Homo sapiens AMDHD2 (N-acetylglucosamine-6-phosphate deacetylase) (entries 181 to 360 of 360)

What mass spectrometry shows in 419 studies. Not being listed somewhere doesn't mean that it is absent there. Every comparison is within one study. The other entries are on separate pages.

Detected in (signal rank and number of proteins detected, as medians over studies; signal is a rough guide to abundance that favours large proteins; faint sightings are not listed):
• iPSC-derived astrocytes (Homo sapiens with JC polyomavirus): no. 4100 of 7600 (1 study)
• MCF10A cells: no. 4100 of 7400 (3 studies, 3400 to 4400)
• iPSC-derived cardiomyocytes: no. 3900 of 6500 (3 studies, 3800 to 5400)
• embryonic stem cells: no. 4600 of 9000 (3 studies, 3900 to 6700)
• Huh7 cells: no. 4200 of 7600 (7 studies, 2200 to 4900)
• SH-SY5Y cells: no. 4500 of 8900 (6 studies, 3100 to 6500)
• cholangiocytes: no. 4200 of 7500 (1 study)
• blood outgrowth endothelial cells: no. 4400 of 8300 (1 study)
• CD4+CCR6+ T cells: no. 3400 of 5000 (1 study)
• CA1 region of hippocampus: no. 3500 of 5300 (1 study)
• T-REx-293 cells: no. 4600 of 8900 (1 study)
• A549 cells: no. 4400 of 8100 (7 studies, 3500 to 6400)
• OV81.2 cells: no. 4100 of 7200 (1 study)
• fibroblasts: no. 3800 of 6200 (2 studies, 2500 to 5200)
• hESC-derived organoids: no. 4100 of 7200 (1 study)
• A375R cells: no. 3700 of 5600 (1 study)
• HAP1 cells: no. 4300 of 7600 (5 studies, 3600 to 5500)
• neural progenitor cells: no. 4000 of 6500 (2 studies, 3400 to 4500)
• low-grade serous ovarian carcinoma cell lines: no. 3700 of 5500 (1 study)
• embryoid bodies: no. 4800 of 9500 (1 study)
• telencephalic organoids: no. 3800 of 5900 (1 study)
• iPSC-derived astrocytes: no. 4100 of 6900 (3 studies, 4000 to 4600)
• hippocampus: no. 3600 of 5300 (1 study)
• D283 Med cells: no. 4900 of 9600 (1 study)
• iPSC-derived cardiac cells: no. 4100 of 6800 (1 study)
• liver spheroids: no. 3900 of 5900 (1 study)
• THP-1 macrophages: no. 3700 of 5500 (1 study)
• pancreatic neuroendocrine neoplasm: no. 4200 of 7000 (1 study)
• MFM223 and MDA-MB-231 cells: no. 4200 of 6900 (1 study)
• colorectal tumor: no. 5000 of 10000 (1 study)
• iPSC-derived neurons: no. 4400 of 7600 (2 studies, 3500 to 5300)
• hTERT RPE-1 cells: no. 4500 of 7800 (2 studies, 4300 to 4600)
• OVCAR-8 cells: no. 4100 of 6600 (1 study)
• 293T cells (Homo sapiens with Severe acute respiratory syndrome coronavirus 2): no. 4400 of 7600 (1 study)
• differentiated neural progenitor cells: no. 3900 of 5900 (1 study)
• PC-3 cells: no. 4300 of 7200 (4 studies, 2200 to 4600)
• TT cells: no. 4600 of 8100 (1 study)
• 293T cells: no. 4400 of 7600 (1 study)
• MV4-11 cells: no. 4700 of 8400 (2 studies, 4600 to 4800)
• A2780 cells: no. 4400 of 7300 (1 study)
• NCI-H929 cells: no. 4800 of 8500 (1 study)
• ovarian tumor: no. 4400 of 7300 (3 studies, 4000 to 4500)
• granulosa cells: no. 3900 of 5700 (1 study)
• peripheral blood mononuclear cells: no. 4100 of 6300 (3 studies, 1500 to 4200)
• SNU-423 cells: no. 4200 of 6600 (1 study)
• patient-derived tumoroids: no. 4200 of 6600 (1 study)
• iPSC-derived dopaminergic neurons: no. 4900 of 8800 (1 study)
• Huh7 cells (Homo sapiens with Severe acute respiratory syndrome coronavirus 2): no. 4600 of 7600 (1 study)
• osteoblasts: no. 4400 of 7100 (1 study)
• MEG-01 cells: no. 4500 of 7300 (2 studies, 4300 to 4600)
• bone marrow plasma cells: no. 4000 of 5900 (1 study)
• Ewing sarcoma cells: no. 4500 of 7300 (1 study)
• SaOS-2 cells: no. 4400 of 7000 (1 study)
• iPSC-derived midbrain dopaminergic neurons: no. 4400 of 6800 (2 studies, 4100 to 4700)
• Hep3B2.1-7 cells: no. 4300 of 6600 (1 study)
• BE(2)-C cells: no. 4600 of 7400 (1 study)
• SW620 cells: no. 4300 of 6700 (2 studies, 4100 to 4600)
• LS174T cells: no. 4200 of 6000 (1 study)
• intestinal organoid monolayers (Homo sapiens with microbial community): no. 4300 of 6300 (1 study)
• VL-17A cells: no. 4200 of 6100 (1 study)
• CD8+ CAR-T cells: no. 4300 of 6400 (1 study)
• synovial membrane: no. 4500 of 7000 (1 study)
• GSC456 glioblastoma stem cells: no. 4500 of 7000 (1 study)
• MCF7 and T47D cells: no. 4700 of 7400 (1 study)
• SNU-C5 cells: no. 4900 of 8000 (1 study)
• fibroblasts (Homo sapiens with human cytomegalovirus): no. 4500 of 6600 (1 study)
• KM12C cells: no. 4500 of 6800 (1 study)
• OECM-1 cells: no. 4500 of 6700 (1 study)
• SNU-C5 cells (Homo sapiens with Escherichia coli): no. 5300 of 9100 (1 study)
• LS1034 cells: no. 4900 of 7900 (1 study)
• Ramos cells: no. 4500 of 6600 (1 study)
• induced pluripotent stem cells: no. 5000 of 8000 (7 studies, 2100 to 5500)
• BT-549 cells: no. 4700 of 7000 (1 study)
• prefrontal cortex: no. 5300 of 8500 (1 study)
• giant cell tumor of bone cells: no. 4900 of 7000 (1 study)
• MDA-MB-231 cells: no. 5600 of 9300 (4 studies, 760 to 5900)
• iPSC-derived retinal pigment epithelium: no. 5100 of 7600 (1 study)
• pancreatic tumor: no. 5400 of 8200 (2 studies, 4800 to 5900)
• RC-K8 cells: no. 5300 of 7800 (1 study)
• mobilized peripheral blood CD34+ cells: no. 5400 of 8300 (1 study)
• HFFF-TERT fibroblasts (Homo sapiens with Human betaherpesvirus 5): no. 5400 of 7800 (1 study)
• PSN1 cells: no. 5800 of 8900 (1 study)
• MIA PaCa-2 cells: no. 5700 of 8600 (1 study)
• Merkel cell carcinoma xenograft tumor (Homo sapiens with Mus musculus): no. 6400 of 11000 (1 study)

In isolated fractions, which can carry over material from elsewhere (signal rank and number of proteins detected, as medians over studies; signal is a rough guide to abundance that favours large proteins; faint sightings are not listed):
• foreskin fibroblasts, cytoplasm: no. 1300 of 5900 (1 study)
• engineered vascular tissue, ECM-enriched extract (guanidine): no. 2200 of 7800 (1 study)
• engineered vascular tissue, soluble extract: no. 2400 of 8100 (1 study)

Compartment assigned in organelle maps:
• cytosol: U2OS cells

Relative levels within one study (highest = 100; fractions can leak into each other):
• pleura cancer cell lines 100, kidney cancer cell lines 85, skin cancer cell lines 71, haematopoietic and lymphoid cancer cell lines 70, down to endometrium cancer cell lines 33
• SK-BR-3 cells 100, BT-549 cells 70, HCC1937 cells 65, HCC70 cells 64, down to HCC1187 cells 40
• HCC1419 cells 100, T47D cells 82, MDA-MB-157 cells 57, SUM149PT cells 47, down to HCC1143 cells 37
• SK-MEL-1 cells 100, G-361 cells 74, SK-MEL-3 cells 60, SH-4 cells 51, down to RPMI-7951 cells 10
• TALL-104 cells 100, COG-LL-394h cells 94, NALM-16 cells 90, COG-LL-355h cells 79, down to MN-60 cells 23
• HLF cells 100, HuH-1 cells 94, HLE cells 94, Hep3B cells 88, down to SNU-182 cells 7
• HLF cells 100, HuH-1 cells 95, HLE cells 94, Hep3B cells 88, down to SNU-182 cells 7

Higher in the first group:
• SARS-CoV-2 infection (24 h) vs mock [human Calu-3 cells]: 1.6-fold (n=3)
• hESC-macrophage engraftment vs no macrophages, day 3 [engineered cardiac microtissues from human embryonic stem cell-derived cardiomyocytes and fibroblasts]: quantified only in Macrophage day 3 (n=7)
• Torin vs DMSO [cultured human cells (FamC set)]: 1.3-fold (n=4)
• Torin plus ATR inhibitor vs Torin alone [cultured human cells (FamC set)]: 1.4-fold (n=4)
• Torin plus ATR inhibitor vs Torin alone [cultured human cells (FamB set)]: 1.5-fold (n=4)
• conversion into adipocyte-like cells vs non-converted fibroblasts [normal human dermal fibroblasts cultured in vitro]: 1.6-fold (n=6)
• 30 days of differentiation vs undifferentiated stem cells [human neocortex-derived neuroepithelial stem cell cultures]: 8.2-fold (n=3)
• 60 days of differentiation vs undifferentiated stem cells [human neocortex-derived neuroepithelial stem cell cultures]: 11-fold (n=3)
• 90 days of differentiation vs undifferentiated stem cells [human neocortex-derived neuroepithelial stem cell cultures]: 17-fold (n=3)
• 120 days of differentiation vs undifferentiated stem cells [human neocortex-derived neuroepithelial stem cell cultures]: 3.3-fold (n=2)
• rosiglitazone vs solvent control [adipocytes differentiated in culture from stromal vascular fraction cells of human subcutaneous adipose tissue]: 1.8-fold (n=7)
• gefitinib-resistant HCC827/GR vs parental HCC827 [human HCC827 lung adenocarcinoma cells]: 2-fold (n=3)
• day 7 of neuronal differentiation vs undifferentiated iPSCs [human KOLF2.1J iPSCs differentiated into neurons in culture]: 1.7-fold (n=5)
• day 10 of neuronal differentiation vs undifferentiated iPSCs [human KOLF2.1J iPSCs differentiated into neurons in culture]: 4.4-fold (n=5)
• day 14 of neuronal differentiation vs undifferentiated iPSCs [human KOLF2.1J iPSCs differentiated into neurons in culture]: 5.5-fold (n=5)
• day 21 of neuronal differentiation vs undifferentiated iPSCs [human KOLF2.1J iPSCs differentiated into neurons in culture]: 4.8-fold (n=5)
• day 28 of neuronal differentiation vs undifferentiated iPSCs [human KOLF2.1J iPSCs differentiated into neurons in culture]: 6.5-fold (n=5)
• apical-out suspension culture vs Matrigel culture, both in differentiation medium for 6 days [human jejunal enteroids derived from adult stem cells]: 2.1-fold (n=4)
• differentiation day 1 (24 h) vs proliferating myoblasts (day -1) [immortalized human KM155C25 skeletal muscle satellite cells]: 1.3-fold (n=3)
• lymphocyte-rich hepatocellular carcinoma vs adjacent normal tissue [formalin-fixed paraffin-embedded liver tissue from patients with hepatocellular carcinoma]: 1.7-fold (n=13)
• 10 nM R1881 vs ethanol vehicle [human LNCaP cells grown in charcoal-stripped serum medium]: 1.6-fold (n=3)
• radioresistant vs parental (radiosensitive) [human MDA-MB-231 triple-negative breast cancer cells]: 3.9-fold (n=3)
• M2a (M-CSF, then IL-4 and IL-13) vs M1 (GM-CSF, then LPS and IFN-γ) [primary human monocyte-derived macrophages differentiated in vitro from blood CD14+ monocytes]: quantified only in M2a (n=4)
• M2c (M-CSF, then IL-10) vs M1 (GM-CSF, then LPS and IFN-γ) [primary human monocyte-derived macrophages differentiated in vitro from blood CD14+ monocytes]: quantified only in M2c (n=4)
• radioresistant OE33R vs parental radiosensitive OE33P [human OE33 oesophageal adenocarcinoma cells]: 1.7-fold (n=4)
• RMC-7977 (168 h) vs DMSO [human PANC-1 pancreatic cancer cells]: 1.6-fold (n=3)
• sotorasib (5 days) vs DMSO [human pancreatic ductal adenocarcinoma cells]: 1.5-fold (n=3)
• JWJ-01-306 (5 days) vs DMSO [human pancreatic ductal adenocarcinoma cells]: 1.5-fold (n=3)
• day 59 duct-like organoids vs day 13 pancreatic progenitors [pancreatic cells differentiated in vitro from human embryonic stem cell line HUES8]: 1.6-fold (n=3)
• PC3 prostate cancer cells vs benign RWPE-1 cells, both in MEM [human PC3 prostate cancer cells vs human RWPE-1 benign prostate epithelial cells]: 1.7-fold (n=3)
• day 18 vs day 0 of neuronal induction, 2D culture [human ReNcell neural stem cells differentiated into neurons]: 1.7-fold (n=2)
• day 18 vs day 0 of neuronal induction, 3D culture [human ReNcell neural stem cells differentiated into neurons]: 1.6-fold (n=2)
• retinoic acid then retinoic acid plus TPA in 10% FBS for 6 days vs undifferentiated [human SH-SY5Y neuroblastoma cells]: 1.9-fold (n=3)
• retinoic acid in 3% FBS for 6 days vs undifferentiated [human SH-SY5Y neuroblastoma cells]: 1.8-fold (n=3)
• retinoic acid then retinoic acid plus TPA in 3% FBS for 6 days vs undifferentiated [human SH-SY5Y neuroblastoma cells]: 2-fold (n=3)
• differentiation for 10 days vs undifferentiated, wild type [human SH-SY5Y neuroblastoma cells]: 1.6-fold (n=3)
• KSR1 knockout vs parental [human SK-MEL-239 BRAF V600E melanoma cells]: 2.1-fold (n=3)
• GPX1 shRNA knockdown vs non-targeting control shRNA [human T-5H-FC#1 myxoid liposarcoma model cells transduced with lentiviral shRNA, grown as adherent monolayer cultures]: 1.8-fold (n=3)
• early-onset Alzheimer's disease vs age-matched cognitively unimpaired younger controls [post-mortem middle temporal lobe grey matter from human donors]: 1.7-fold (n=11)
• DON vs untreated [human U937 promonocytic cells]: 1.4-fold (n=3)
• DON plus prostratin vs untreated [human U937 promonocytic cells]: 1.4-fold (n=3)
• etoposide-resistant WERI-ETOR vs parental WERI-RB1 [human WERI-RB1 retinoblastoma cells]: 1.7-fold (n=5)

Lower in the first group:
• CR-1-31-B (10 nM, 36 h) vs DMSO [human A375 melanoma cells]: 1.8-fold (n=4)
• TGS1 knockdown vs control shRNA [human acute myeloid leukaemia cells]: 1.8-fold (n=3)
• EBV infection (2 days) vs uninfected [primary B cells isolated from human peripheral blood and cultured]: 1.5-fold (n=3)
• EBV infection (4 days) vs uninfected [primary B cells isolated from human peripheral blood and cultured]: 1.6-fold (n=3)
• EBV infection (7 days) vs uninfected [primary B cells isolated from human peripheral blood and cultured]: 2-fold (n=3)
• EBV infection (14 days) vs uninfected [primary B cells isolated from human peripheral blood and cultured]: 2-fold (n=3)
• EBV infection (28 days) vs uninfected [primary B cells isolated from human peripheral blood and cultured]: 1.7-fold (n=3)
• 1 uM niclosamide vs DMSO [human foreskin fibroblasts (HFF)]: 2.1-fold (n=3, technical repeats)
• hypoxia (1% O2, 1 week) vs normoxia (21% O2) [human HEK293 wild-type cells]: 2.1-fold (n=3)
• chronic heat stress 39 °C for 1 day vs 37 °C, wild type [human HEK293T cells]: 2.7-fold (n=3)
• chronic heat stress 39 °C for 4 days vs 37 °C, wild type [human HEK293T cells]: 1.7-fold (n=3)
• chronic heat stress 39 °C for 1 day vs 37 °C, Hsp90α knockout [human HEK293T cells]: 1.6-fold (n=3)
• 14 days on 2D polystyrene vs day 0 [CD34-positive hematopoietic stem cells from mobilized peripheral blood of healthy donors, expanded in vitro]: 2.4-fold (n=4)
• 14 days on 3D PDMS scaffolds vs day 0 [CD34-positive hematopoietic stem cells from mobilized peripheral blood of healthy donors, expanded in vitro]: 2.5-fold (n=4)
• venetoclax-azacitidine resistant subline vs parental [human HL-60 acute myeloid leukemia cells]: 2.3-fold (n=4)
• Ngn2-induced neurons (18 days) vs hiPSCs [human hiPSC-derived Ngn2-induced neurons vs human hiPSCs]: 2.8-fold (n=2)
• day 2 vs day 0 of neuronal differentiation [H9 human embryonic stem cells differentiating into induced neurons by NGN2 induction]: 1.3-fold (n=2)
• day 4 vs day 0 of neuronal differentiation [H9 human embryonic stem cells differentiating into induced neurons by NGN2 induction]: 1.6-fold (n=2)
• day 6 vs day 0 of neuronal differentiation [H9 human embryonic stem cells differentiating into induced neurons by NGN2 induction]: 1.8-fold (n=2)
• day 8 vs day 0 of neuronal differentiation [H9 human embryonic stem cells differentiating into induced neurons by NGN2 induction]: 1.9-fold (n=2); this study has 2 more such comparisons
• iPSC 201B7 vs parental dermal fibroblasts [human induced pluripotent stem cells 201B7 vs human dermal fibroblasts HDF1388 in culture]: 2.7-fold (n=3)
• day 17 of differentiation vs day 0 iPSCs [human Ff-I01 iPSCs differentiated into hepatocyte-like cells in 2D culture]: 2.1-fold (n=2)
• chronic BRAF-inhibitor resistant vs parental, both DMSO-treated [human K029A melanoma cells]: 8.4-fold (n=3)
• PMA vs untreated, in SNORD98-inactivated cells [human K562 cells with SNORD98 gene inactivated]: 1.6-fold (n=4)
• long-term estrogen-deprived (LTED) cells in their own estrogen-free medium vs parental cells in normal medium [human MCF7 breast cancer cells]: 1.7-fold (n=3)
• tamoxifen-resistant (TAMR) cells with 4-hydroxytamoxifen vs parental cells in normal medium [human MCF7 breast cancer cells]: 1.6-fold (n=3)
• long-term estrogen deprivation vs parental regular medium [human MCF7 breast cancer cells]: 1.9-fold (n=3)
• M1 polarization (LPS + IFN-gamma) vs M2 polarization (IL-4 + IL-13) [in vitro polarized macrophages derived from blood monocytes of healthy donors]: 3.4-fold (n=3)
• CAF-induced MDSC vs immature dendritic cells [monocyte-derived myeloid cells from healthy human blood donors]: 2.2-fold (n=3)
• IGF1 supplementation vs none, day 5 of differentiation [primary human myotubes differentiated in culture from skeletal muscle myoblasts in serum-free medium]: 1.8-fold (n=4)
• 3D culture vs 2D culture [human SK-HEP-1 hepatocellular carcinoma cells]: 1.5-fold (n=4)
• VZV infection (30 h) vs uninfected [human SK-N-BE2 neuroblastoma cells]: 1.6-fold (n=4)
• DOT1L inhibitor plus EZH2 inhibitor vs DMSO [human SU-DHL-6 diffuse large B cell lymphoma cells]: 2.5-fold (n=4)
• 2% DMSO vs N2B27 medium without DMSO [human naive pluripotent stem cells differentiated in 2D culture toward trophectoderm]: 1.9-fold
• temozolomide for 6 days vs untreated [human U251 glioblastoma cells under continuous temozolomide treatment]: 2.1-fold (n=5)

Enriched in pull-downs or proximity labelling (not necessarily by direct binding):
• 3D spheres enriched for cancer stem cells vs adherent 2D culture [primary high-grade serous ovarian cancer cells derived from patient ascites and cultured ex vivo]: 2-fold (n=10)

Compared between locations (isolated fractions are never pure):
• nucleus vs cytosol, resting cells [Homo sapiens CD4+ T cells]: 1.8-fold lower (n=3)
• membrane/organelle fraction vs cytosol, resting cells [Homo sapiens CD4+ T cells]: 3.1-fold lower (n=3)
• isolated cerebral vessels vs bulk cortical tissue [cortical brain tissue of healthy adult humans]: 2.3-fold lower (n=4)
• FOXJ1-positive vs FOXJ1-negative epithelium [laser-microdissected epithelial cells from human fallopian tube lesions and high-grade serous carcinoma]: 1.5-fold higher (n=25)
• nuclear vs cytoplasmic fraction, mock-infected [Homo sapiens foreskin fibroblasts]: 5.5-fold lower (n=3)
• islets vs exocrine tissue, non-pregnant [Homo sapiens]: 1.6-fold higher (n=6)
• fibroblast-like synoviocytes vs mesenchymal stromal cells [Homo sapiens]: 2-fold higher (n=5)